Title: Rtp3 (Receptor-transporting protein 3), Mus musculus

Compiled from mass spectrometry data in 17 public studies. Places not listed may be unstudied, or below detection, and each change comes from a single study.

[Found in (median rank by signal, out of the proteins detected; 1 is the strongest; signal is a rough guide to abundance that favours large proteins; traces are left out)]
liver | #3600 of 6100 (10 studies, middle half 3300 to 4400)
kidney glomerulus | #5200 of 8800 (1 study)

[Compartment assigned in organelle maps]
plasma membrane | liver

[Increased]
Compound 27 Elovl1 inhibitor (7 days) vs vehicle, in membrane fraction of bone marrow cells from INR leukemic mice co-cultured with bone marrow endothelial cells: 2.2x (n=3)
hepatocyte Tsc1 knockout vs wild type, in livers of adult female mice after 24 h fasting: 2x (n=4)
hepatocyte Tsc1 knockout with RagA GTP vs wild type, in livers of adult female mice after 24 h fasting: 1.7x (n=4)

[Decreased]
Lrrc58 siRNA A vs scramble siRNA, in primary hepatocytes isolated from mouse liver, cultured: 1.4x (n=5)
Lrrc58 siRNA B vs scramble siRNA, in primary hepatocytes isolated from mouse liver, cultured: 1.4x (n=5)
CDAHFD vs regular chow, in liver of mice: 2.2x (n=6)
2% cholesterol vs none, both Coasy ASO on CDAHFD, in liver of mice: 1.5x (n=6)
CCl4 vs olive oil control, in liver of male C57BL/6 mice: 1.4x (n=3)
advanced NASH (fibrotic) vs normal, in liver of mice: 1.7x (n=8)
liver-specific Lonp1 knockout vs wild type, in liver of mice: 3.2x (n=3)
bleomycin (21 days) vs PBS, in wild type, in lung of adult C57BL/6J mice: 1.3x (n=3)
24 h 2D culture of primary hepatocytes vs whole liver, in primary hepatocytes isolated from liver of adult male C57BL/6NTac mice and 2D-cultured vs liver of adult male C57BL/6NTac mice: quantified only in Liver (n=8)